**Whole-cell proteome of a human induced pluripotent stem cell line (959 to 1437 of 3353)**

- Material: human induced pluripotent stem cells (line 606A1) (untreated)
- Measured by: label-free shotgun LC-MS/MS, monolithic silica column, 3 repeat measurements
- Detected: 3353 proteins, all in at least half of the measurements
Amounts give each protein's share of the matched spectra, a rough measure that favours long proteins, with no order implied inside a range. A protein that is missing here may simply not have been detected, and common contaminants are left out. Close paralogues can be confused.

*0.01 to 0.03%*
AAAS (Aladin); ACADM (Medium-chain specific acyl-CoA dehydrogenase, mitochondrial); ACADVL (Very long-chain specific acyl-CoA dehydrogenase, mitochondrial); ACAT1 (Acetyl-CoA acetyltransferase, mitochondrial); ACOT13 (Acyl-coenzyme A thioesterase 13); ACOT7 (Cytosolic acyl coenzyme A thioester hydrolase); ACOT9 (Acyl-coenzyme A thioesterase 9, mitochondrial); ACP1 (Low molecular weight phosphotyrosine protein phosphatase); ACTA2 (Actin, aortic smooth muscle); ACTR2 (Actin-related protein 2); ADD3 (Gamma-adducin).
ADRM1 (Proteasomal ubiquitin receptor ADRM1); AFG3L2 (Mitochondrial inner membrane m-AAA protease component AFG3L2); AGFG1 (Arf-GAP domain and FG repeat-containing protein 1); AGK (Acylglycerol kinase, mitochondrial); AHCYL1 (S-adenosylhomocysteine hydrolase-like protein 1); AIMP1 (Aminoacyl tRNA synthase complex-interacting multifunctional protein 1); AIMP2 (Aminoacyl tRNA synthase complex-interacting multifunctional protein 2); ALDH16A1 (Aldehyde dehydrogenase family 16 member A1); ALDH3A2 (Aldehyde dehydrogenase family 3 member A2); ANKRD17 (Ankyrin repeat domain-containing protein 17); ANXA7 (Annexin A7).
AP2M1 (AP-2 complex subunit mu); AP3M1 (AP-3 complex subunit mu-1); APMAP (Adipocyte plasma membrane-associated protein); ARF5 (ADP-ribosylation factor 5); ARHGDIA (Rho GDP-dissociation inhibitor 1); ARHGEF2 (Rho guanine nucleotide exchange factor 2); ARID3B (AT-rich interactive domain-containing protein 3B); ARL2 (ADP-ribosylation factor-like protein 2); ARL3 (ADP-ribosylation factor-like protein 3); ARL8B (ADP-ribosylation factor-like protein 8B); ARPC1A (Actin-related protein 2/3 complex subunit 1A).
ARPC1B (Actin-related protein 2/3 complex subunit 1B); ASCC3 (Activating signal cointegrator 1 complex subunit 3); ASS1 (Argininosuccinate synthase); ATAD3A (ATPase family AAA domain-containing protein 3A); ATP5MG (ATP synthase F(0) complex subunit g, mitochondrial); ATP6V0D1 (V-type proton ATPase subunit d 1); ATP6V1C1 (V-type proton ATPase subunit C 1); ATXN2L (Ataxin-2-like protein); BCAM (Basal cell adhesion molecule); BCCIP (BRCA2 and CDKN1A-interacting protein); BLMH (Bleomycin hydrolase).
BMS1 (Ribosome biogenesis protein BMS1 homolog); BPTF (Nucleosome-remodeling factor subunit BPTF); BRIX1 (Ribosome biogenesis protein BRX1 homolog); BUD31 (Protein BUD31 homolog); BZW2 (eIF5-mimic protein 1); CAPNS1 (Calpain small subunit 1); CARHSP1 (Calcium-regulated heat-stable protein 1); CARM1 (Histone-arginine methyltransferase CARM1); CARS1 (Cysteine--tRNA ligase, cytoplasmic); CCDC6 (Coiled-coil domain-containing protein 6); CD2AP (CD2-associated protein).
CDC37 (Hsp90 co-chaperone Cdc37); CENPF (Centromere protein F); CGN (Cingulin); CHD7 (Chromodomain-helicase-DNA-binding protein 7); CHERP (Calcium homeostasis endoplasmic reticulum protein); CHMP4B (Charged multivesicular body protein 4b); CHORDC1 (Cysteine and histidine-rich domain-containing protein 1); CISD2 (CDGSH iron-sulfur domain-containing protein 2); CKMT1A (Creatine kinase U-type, mitochondrial); CLASP1 (CLIP-associating protein 1); CLDN6 (Claudin-6).
CLINT1 (Clathrin interactor 1); CLUH (Clustered mitochondria protein homolog); CNBP (CCHC-type zinc finger nucleic acid binding protein); CNN2 (Calponin-2); CNP (2',3'-cyclic-nucleotide 3'-phosphodiesterase); CNPY2 (Protein canopy homolog 2); CNPY3 (Protein canopy homolog 3); COPG1 (Coatomer subunit gamma-1); COPS2 (COP9 signalosome complex subunit 2); COPS6 (COP9 signalosome complex subunit 6); CORO1B (Coronin-1B).
COX4I1 (Cytochrome c oxidase subunit 4 isoform 1, mitochondrial); COX6B1 (Cytochrome c oxidase subunit 6B1); CPNE3 (Copine-3); CPSF6 (Cleavage and polyadenylation specificity factor subunit 6); CPSF7 (Cleavage and polyadenylation specificity factor subunit 7); CPVL (Probable serine carboxypeptidase CPVL); CRABP2 (Cellular retinoic acid-binding protein 2); CRKL (Crk-like protein); CRMP1 (Dihydropyrimidinase-related protein 1); CSNK2A2 (Casein kinase II subunit alpha'); CSNK2B (Casein kinase II subunit beta).
CSRP2 (Cysteine and glycine-rich protein 2); CSTF2 (Cleavage stimulation factor subunit 2); CTBP1 (C-terminal-binding protein 1); CUL1 (Cullin-1); CUL4A (Cullin-4A); CYB5A (Cytochrome b5); CYB5B (Cytochrome b5 type B); CYC1 (Cytochrome c1, heme protein, mitochondrial); CYCS (Cytochrome c); DAP3 (Small ribosomal subunit protein mS29); DARS2 (Aspartate--tRNA ligase, mitochondrial).
DCPS (m7GpppX diphosphatase); DCTN1 (Dynactin subunit 1); DDAH2 (Putative hydrolase DDAH2); DDT (D-dopachrome decarboxylase); DDX23 (Probable ATP-dependent RNA helicase DDX23); DDX24 (ATP-dependent RNA helicase DDX24); DDX27 (Probable ATP-dependent RNA helicase DDX27); DDX54 (ATP-dependent RNA helicase DDX54); DFFA (DNA fragmentation factor subunit alpha); DHCR24 (Delta(24)-sterol reductase); DHCR7 (7-dehydrocholesterol reductase).
DHX30 (ATP-dependent RNA helicase DHX30); DHX36 (ATP-dependent DNA/RNA helicase DHX36); DIMT1 (Dimethyladenosine transferase); DIS3 (Exosome complex exonuclease RRP44); DNAJC10 (DnaJ homolog subfamily C member 10); DNAJC7 (DnaJ homolog subfamily C member 7); DNAJC9 (DnaJ homolog subfamily C member 9); DNM2 (Dynamin-2); DNTTIP2 (Deoxynucleotidyltransferase terminal-interacting protein 2); DPY30 (Protein dpy-30 homolog); DR1 (Protein Dr1).
DSG2 (Desmoglein-2); DUT (Deoxyuridine 5'-triphosphate nucleotidohydrolase, mitochondrial); DYNC1I2 (Cytoplasmic dynein 1 intermediate chain 2); DYNLRB1 (Dynein light chain roadblock-type 1); EBNA1BP2 (Probable rRNA-processing protein EBP2); ECH1 (Delta(3,5)-Delta(2,4)-dienoyl-CoA isomerase, mitochondrial); ECI2 (Enoyl-CoA delta isomerase 2); EDC4 (Enhancer of mRNA-decapping protein 4); EDF1 (Endothelial differentiation-related factor 1); EIF1B (Eukaryotic translation initiation factor 1b); EIF2A (Eukaryotic translation initiation factor 2A).
EIF2AK2 (Interferon-induced, double-stranded RNA-activated protein kinase); EIF3G (Eukaryotic translation initiation factor 3 subunit G); EIF3H (Eukaryotic translation initiation factor 3 subunit H); EIF3J (Eukaryotic translation initiation factor 3 subunit J); EIF3K (Eukaryotic translation initiation factor 3 subunit K); EIF4A2 (Eukaryotic initiation factor 4A-II); EIF4E (Eukaryotic translation initiation factor 4E); EIF5 (Eukaryotic translation initiation factor 5); ELAC2 (Zinc phosphodiesterase ELAC protein 2); ELOB (Elongin-B); ELP2 (Elongator complex protein 2).
EMD (Emerin); EMG1 (Ribosomal RNA small subunit methyltransferase NEP1); ENAH (Protein enabled homolog); ENOPH1 (Enolase-phosphatase E1); EPCAM (Epithelial cell adhesion molecule); EPHX1 (Epoxide hydrolase 1); ERH (Enhancer of rudimentary homolog); EWSR1 (RNA-binding protein EWS); EXOSC2 (Exosome complex component RRP4); EXOSC3 (Exosome complex component RRP40); FABP5 (Fatty acid-binding protein 5).
FAM98B (Protein FAM98B); FARSA (Phenylalanine--tRNA ligase alpha subunit); FDPS (Farnesyl pyrophosphate synthase); FEN1 (Flap endonuclease 1); FIP1L1 (Pre-mRNA 3'-end-processing factor FIP1); FIS1 (Mitochondrial fission 1 protein); FKBP5 (Peptidyl-prolyl cis-trans isomerase FKBP5); FLOT1 (Flotillin-1); FTO (Alpha-ketoglutarate-dependent dioxygenase FTO); FTSJ3 (pre-rRNA 2'-O-ribose RNA methyltransferase FTSJ3); GAA (Lysosomal alpha-glucosidase).
GALNT2 (Polypeptide N-acetylgalactosaminyltransferase 2); GATAD2A (Transcriptional repressor p66-alpha); GATD3 (Glutamine amidotransferase-like class 1 domain-containing protein 3, mitochondrial); GDI1 (Rab GDP dissociation inhibitor alpha); GET3 (ATPase GET3); GFM1 (Elongation factor G, mitochondrial); GGH (Gamma-glutamyl hydrolase); GIGYF2 (GRB10-interacting GYF protein 2); GLOD4 (Glyoxalase domain-containing protein 4); GM2A (Ganglioside GM2 activator); GMFB (Glia maturation factor beta).
GNAI3 (Guanine nucleotide-binding protein G(i) subunit alpha-3); GNB2 (Guanine nucleotide-binding protein G(I)/G(S)/G(T) subunit beta-2); GNPDA1 (Glucosamine-6-phosphate deaminase 1); GOLGB1 (Golgin subfamily B member 1); GPC4 (Glypican-4); GPD2 (Glycerol-3-phosphate dehydrogenase, mitochondrial); GPS1 (COP9 signalosome complex subunit 1); GPX1 (Glutathione peroxidase 1); GRB2 (Growth factor receptor-bound protein 2); GRHPR (Glyoxylate reductase/hydroxypyruvate reductase); GRSF1 (G-rich sequence factor 1).
GRWD1 (Glutamate-rich WD repeat-containing protein 1); GSR (Glutathione reductase, mitochondrial); GSTO1 (Glutathione S-transferase omega-1); GTPBP1 (GTP-binding protein 1); H2AC21 (Histone H2A type 2-B); HADHB (Trifunctional enzyme subunit beta, mitochondrial); HBS1L (HBS1-like protein); HELLS (Lymphoid-specific helicase); HINT1 (Adenosine 5'-monophosphoramidase HINT1); HMBS (Porphobilinogen deaminase); HNRNPH3 (Heterogeneous nuclear ribonucleoprotein H3).
HSPA14 (Heat shock 70 kDa protein 14); HSPB1 (Heat shock protein beta-1); IK (Protein Red); INTS3 (Integrator complex subunit 3); IPO11 (Importin-11); IST1 (IST1 homolog); ITGA6 (Integrin alpha-6); ITPA (Inosine triphosphate pyrophosphatase); IVD (Isovaleryl-CoA dehydrogenase, mitochondrial); KIF2C (Kinesin-like protein KIF2C); KIF4A (Chromosome-associated kinesin KIF4A).
KLC1 (Kinesin light chain 1); KNOP1 (Lysine-rich nucleolar protein 1); LAMC1 (Laminin subunit gamma-1); LAMP1 (Lysosome-associated membrane glycoprotein 1); LASP1 (LIM and SH3 domain protein 1); LBR (Delta(14)-sterol reductase LBR); LETM1 (Mitochondrial proton/calcium exchanger protein); LGALS1 (Galectin-1); LGALS3BP (Galectin-3-binding protein); LGMN (Legumain); LIG1 (DNA ligase 1).
LIG3 (DNA ligase 3); LMAN1 (Protein ERGIC-53); LMNA (Prelamin-A/C); LRBA (Lipopolysaccharide-responsive and beige-like anchor protein); LRP1 (Prolow-density lipoprotein receptor-related protein 1); LSM2 (U6 snRNA-associated Sm-like protein LSm2); LSM8 (U6 snRNA-associated Sm-like protein LSm8); LUC7L2 (Putative RNA-binding protein Luc7-like 2); LUC7L3 (Luc7-like protein 3); LYAR (Cell growth-regulating nucleolar protein); MAN2A1 (Alpha-mannosidase 2).
MCCC2 (Methylcrotonoyl-CoA carboxylase beta chain, mitochondrial); MDC1 (Mediator of DNA damage checkpoint protein 1); METAP1 (Methionine aminopeptidase 1); METAP2 (Methionine aminopeptidase 2); MLEC (Malectin); MOGS (Mannosyl-oligosaccharide glucosidase); MOV10 (Helicase MOV-10); MRE11 (Double-strand break repair protein MRE11); MRTO4 (mRNA turnover protein 4 homolog); MSI2 (RNA-binding protein Musashi homolog 2); MT-CO2 (Cytochrome c oxidase subunit 2).
MTA2 (Metastasis-associated protein MTA2); MTAP (S-methyl-5'-thioadenosine phosphorylase); MTDH (Protein LYRIC); MTX2 (Metaxin-2); MYO1B (Unconventional myosin-Ib); NACA (Nascent polypeptide-associated complex subunit alpha, muscle-specific form); NAE1 (NEDD8-activating enzyme E1 regulatory subunit); NAPA (Alpha-soluble NSF attachment protein); NCAPG (Condensin complex subunit 3); NCKAP1 (Nck-associated protein 1); NDUFA10 (NADH dehydrogenase [ubiquinone] 1 alpha subcomplex subunit 10, mitochondrial).
NDUFA5 (NADH dehydrogenase [ubiquinone] 1 alpha subcomplex subunit 5); NDUFA9 (NADH dehydrogenase [ubiquinone] 1 alpha subcomplex subunit 9, mitochondrial); NDUFS2 (NADH dehydrogenase [ubiquinone] iron-sulfur protein 2, mitochondrial); NDUFV1 (NADH dehydrogenase [ubiquinone] flavoprotein 1, mitochondrial); NEDD8 (Ubiquitin-like protein NEDD8); NELFB (Negative elongation factor B); NMT1 (Glycylpeptide N-tetradecanoyltransferase 1); NOL11 (Nucleolar protein 11); NOL6 (Nucleolar protein 6); NPM3 (Nucleoplasmin-3); NRAS (GTPase NRas).
NSFL1C (NSFL1 cofactor p47); NUCB1 (Nucleobindin-1); NUDT5 (ADP-sugar pyrophosphatase); NUP153 (Nuclear pore complex protein Nup153); NUP54 (Nucleoporin p54); NUP88 (Nuclear pore complex protein Nup88); NXF1 (Nuclear RNA export factor 1); ORC3 (Origin recognition complex subunit 3); ORC4 (Origin recognition complex subunit 4); OXSR1 (Serine/threonine-protein kinase OSR1); PABPC4 (Polyadenylate-binding protein 4).
PAFAH1B1 (Platelet-activating factor acetylhydrolase IB subunit beta); PAFAH1B2 (Platelet-activating factor acetylhydrolase IB subunit alpha2); PAK1 (Serine/threonine-protein kinase PAK 1); PARN (Poly(A)-specific ribonuclease PARN); PAWR (PRKC apoptosis WT1 regulator protein); PBDC1 (Protein PBDC1); PBRM1 (Protein polybromo-1); PCCB (Propionyl-CoA carboxylase beta chain, mitochondrial); PCNP (PEST proteolytic signal-containing nuclear protein); PCYOX1 (Prenylcysteine oxidase 1); PDAP1 (28 kDa heat- and acid-stable phosphoprotein).
PDCD6 (Programmed cell death protein 6); PDK3 ([Pyruvate dehydrogenase (acetyl-transferring)] kinase isozyme 3, mitochondrial); PDXDC1 (Pyridoxal-dependent decarboxylase domain-containing protein 1); PEPD (Xaa-Pro dipeptidase); PFDN6 (Prefoldin subunit 6); PGAM5 (Serine/threonine-protein phosphatase PGAM5, mitochondrial); PGLS (6-phosphogluconolactonase); PGM2 (Phosphopentomutase); PGM3 (Phosphoacetylglucosamine mutase); PICALM (Phosphatidylinositol-binding clathrin assembly protein); PLCB3 (1-phosphatidylinositol 4,5-bisphosphate phosphodiesterase beta-3).
PLD3 (5'-3' exonuclease PLD3); PMPCA (Mitochondrial-processing peptidase subunit alpha); PMPCB (Mitochondrial-processing peptidase subunit beta); POGZ (Pogo transposable element with ZNF domain); POLA1 (DNA polymerase alpha catalytic subunit); POLDIP3 (Polymerase delta-interacting protein 3); POLR2C (DNA-directed RNA polymerase II subunit RPB3); POTEJ (POTE ankyrin domain family member J); POU5F1 (POU domain, class 5, transcription factor 1); PPID (Peptidyl-prolyl cis-trans isomerase D); PPP1CB (Serine/threonine-protein phosphatase PP1-beta catalytic subunit).
PPP1R12A (Protein phosphatase 1 regulatory subunit 12A); PPP1R8 (Nuclear inhibitor of protein phosphatase 1); PPP2R2A (Serine/threonine-protein phosphatase 2A 55 kDa regulatory subunit B alpha isoform); PPP2R5D (Serine/threonine-protein phosphatase 2A 56 kDa regulatory subunit delta isoform); PPP4R3A (Serine/threonine-protein phosphatase 4 regulatory subunit 3A); PPP5C (Serine/threonine-protein phosphatase 5); PPT1 (Palmitoyl-protein thioesterase 1); PRCP (Lysosomal Pro-X carboxypeptidase); PREP (Prolyl endopeptidase); PRKRA (Interferon-inducible double-stranded RNA-dependent protein kinase activator A); PRPF4 (U4/U6 small nuclear ribonucleoprotein Prp4).
PRPSAP2 (Phosphoribosyl pyrophosphate synthase-associated protein 2); PRRC1 (Protein PRRC1); PSMB4 (Proteasome subunit beta type-4); PSMB6 (Proteasome subunit beta type-6); PSMB7 (Proteasome subunit beta type-7); PSMD14 (26S proteasome non-ATPase regulatory subunit 14); PSMD5 (26S proteasome non-ATPase regulatory subunit 5); PSMG1 (Proteasome assembly chaperone 1); PTK7 (Inactive tyrosine-protein kinase 7); PTPA (Serine/threonine-protein phosphatase 2A activator); PUS7 (Pseudouridylate synthase 7 homolog).
PWP1 (Periodic tryptophan protein 1 homolog); PWP2 (Periodic tryptophan protein 2 homolog); QDPR (Dihydropteridine reductase); RAB10 (Ras-related protein Rab-10); RAB14 (Ras-related protein Rab-14); RAB18 (Ras-related protein Rab-18); RAB34 (Ras-related protein Rab-34); RAB3GAP2 (Rab3 GTPase-activating protein non-catalytic subunit); RAB5C (Ras-related protein Rab-5C); RAD21 (Double-strand-break repair protein rad21 homolog); RAP1B (Ras-related protein Rap-1b).
RBM12B (RNA-binding protein 12B); RBM28 (RNA-binding protein 28); RBM8A (RNA-binding protein 8A); RCC1 (Regulator of chromosome condensation); RDH11 (Retinol dehydrogenase 11); RECQL (ATP-dependent DNA helicase Q1); RFC1 (Replication factor C subunit 1); RFC2 (Replication factor C subunit 2); RNPEP (Aminopeptidase B); RPA2 (Replication protein A 32 kDa subunit); RPA3 (Replication protein A 14 kDa subunit).
RPL27A (Large ribosomal subunit protein uL15); RPL29 (Large ribosomal subunit protein eL29); RPL31 (Large ribosomal subunit protein eL31); RPL32 (Large ribosomal subunit protein eL32); RPL34 (Large ribosomal subunit protein eL34); RPL35A (Large ribosomal subunit protein eL33); RPL37A (Large ribosomal subunit protein eL43); RPL7L1 (Ribosomal protein uL30-like); RPP30 (Ribonuclease P protein subunit p30); RPS15 (Small ribosomal subunit protein uS19); RPS21 (Small ribosomal subunit protein eS21).
RPS24 (Small ribosomal subunit protein eS24); RPS29 (Small ribosomal subunit protein uS14); RRP1B (Ribosomal RNA processing protein 1 homolog B); RRP9 (U3 small nucleolar RNA-interacting protein 2); S100A11 (Protein S100-A11); SALL4 (Sal-like protein 4); SAP18 (Histone deacetylase complex subunit SAP18); SARS2 (Serine--tRNA ligase, mitochondrial); SCRIB (Protein scribble homolog); SEC13 (Protein SEC13 homolog); SEC61A1 (Protein transport protein Sec61 subunit alpha isoform 1).
SEC63 (Translocation protein SEC63 homolog); SF3B4 (Splicing factor 3B subunit 4); SF3B6 (Splicing factor 3B subunit 6); SGTA (Small glutamine-rich tetratricopeptide repeat-containing protein alpha); SH3GL1 (Endophilin-A2); SKIC3 (Superkiller complex protein 3); SKIC8 (Superkiller complex protein 8); SKP1 (S-phase kinase-associated protein 1); SLC16A1 (Monocarboxylate transporter 1); SLC1A5 (Neutral amino acid transporter B(0)); SLC25A1 (Tricarboxylate transport protein, mitochondrial).
SLC25A11 (Mitochondrial 2-oxoglutarate/malate carrier protein); SLC25A24 (Mitochondrial adenyl nucleotide antiporter SLC25A24); SLC25A6 (ADP/ATP translocase 3); SLC2A3/SLC2A14 (Solute carrier family 2, facilitated glucose transporter member 3); SLIRP (SRA stem-loop-interacting RNA-binding protein, mitochondrial); SMARCB1 (SWI/SNF-related matrix-associated actin-dependent regulator of chromatin subfamily B member 1); SNRPA (U1 small nuclear ribonucleoprotein A); SNRPB (Small nuclear ribonucleoprotein-associated proteins B and B'); SNRPE (Small nuclear ribonucleoprotein E); SNRPGP15 (Putative small nuclear ribonucleoprotein G-like protein 15); SNW1 (SNW domain-containing protein 1).
SNX2 (Sorting nexin-2); SOD2 (Superoxide dismutase [Mn], mitochondrial); SORD (Sorbitol dehydrogenase); SRI (Sorcin); SRP54 (Signal recognition particle subunit SRP54); SRPRB (Signal recognition particle receptor subunit beta); SRSF11 (Serine/arginine-rich splicing factor 11); SRSF5 (Serine/arginine-rich splicing factor 5); SRSF7 (Serine/arginine-rich splicing factor 7); SSR4 (Translocon-associated protein subunit delta); STAT3 (Signal transducer and activator of transcription 3).
STAU1 (Double-stranded RNA-binding protein Staufen homolog 1); STRBP (Spermatid perinuclear RNA-binding protein); STT3A (Dolichyl-diphosphooligosaccharide--protein glycosyltransferase subunit STT3A); SUCLA2 (Succinate--CoA ligase [ADP-forming] subunit beta, mitochondrial); SUPT6H (Transcription elongation factor SPT6); SYAP1 (Synapse-associated protein 1); SYNE2 (Nesprin-2); TAGLN (Transgelin); TBCA (Tubulin-specific chaperone A); TBCB (Tubulin-folding cofactor B); TBCE (Tubulin-specific chaperone E).
TBRG4 (FAST kinase domain-containing protein 4); TCOF1 (Treacle protein); TECR (Very-long-chain enoyl-CoA reductase); TFRC (Transferrin receptor protein 1); THOC2 (THO complex subunit 2); THY1 (Thy-1 membrane glycoprotein); TIAL1 (Nucleolysin TIAR); TIMM50 (Mitochondrial import inner membrane translocase subunit TIM50); TM9SF2 (Transmembrane 9 superfamily member 2); TM9SF3 (Transmembrane 9 superfamily member 3); TMA16 (Translation machinery-associated protein 16).
TMED10 (Transmembrane emp24 domain-containing protein 10); TMED7 (Transmembrane emp24 domain-containing protein 7); TMEM214 (Transmembrane protein 214); TMOD3 (Tropomodulin-3); TMSB4X (Thymosin beta-4); TP53BP1 (TP53-binding protein 1); TPD52L2 (Tumor protein D54); TPM3 (Tropomyosin alpha-3 chain); TRIM24 (Transcription intermediary factor 1-alpha); TRMT1L (tRNA (guanine(27)-N(2))-dimethyltransferase); TSFM (Elongation factor Ts, mitochondrial).
TSN (Translin); TUBB3 (Tubulin beta-3 chain); TWF2 (Twinfilin-2); TXNDC12 (Thioredoxin domain-containing protein 12); TXNDC17 (Thioredoxin domain-containing protein 17); TXNL1 (Thioredoxin-like protein 1); U2AF1 (Splicing factor U2AF 35 kDa subunit); UBA3 (NEDD8-activating enzyme E1 catalytic subunit); UBA6 (Ubiquitin-like modifier-activating enzyme 6); UBE2E3 (Ubiquitin-conjugating enzyme E2 E3); UBE2G1 (Ubiquitin-conjugating enzyme E2 G1).
UBE2O ((E3-independent) E2 ubiquitin-conjugating enzyme); UBE2V1 (Ubiquitin-conjugating enzyme E2 variant 1); UBQLN1 (Ubiquilin-1); UBXN7 (UBX domain-containing protein 7); UFL1 (E3 UFM1-protein ligase 1); UTP14A (U3 small nucleolar RNA-associated protein 14 homolog A); UTP15 (U3 small nucleolar RNA-associated protein 15 homolog); UTP18 (U3 small nucleolar RNA-associated protein 18 homolog); UTP4 (U3 small nucleolar RNA-associated protein 4 homolog); UTRN (Utrophin); VAPB (Vesicle-associated membrane protein-associated protein B/C).
VASP (Vasodilator-stimulated phosphoprotein); VRK1 (Serine/threonine-protein kinase VRK1); WDR18 (WD repeat-containing protein 18); WDR3 (WD repeat-containing protein 3); WDR43 (WD repeat-containing protein 43); XPNPEP1 (Xaa-Pro aminopeptidase 1); YARS2 (Tyrosine--tRNA ligase, mitochondrial); YLPM1 (YLP motif-containing protein 1); YTHDF2 (YTH domain-containing family protein 2); ZC3H15 (Zinc finger CCCH domain-containing protein 15); ZFR (Zinc finger RNA-binding protein).
ZMYM3 (Zinc finger MYM-type protein 3); ZMYND8 (MYND-type zinc finger-containing chromatin reader ZMYND8); ZNF326 (DBIRD complex subunit ZNF326); ZNF638 (Zinc finger protein 638); ZW10 (Centromere/kinetochore protein zw10 homolog); ZYX (Zyxin).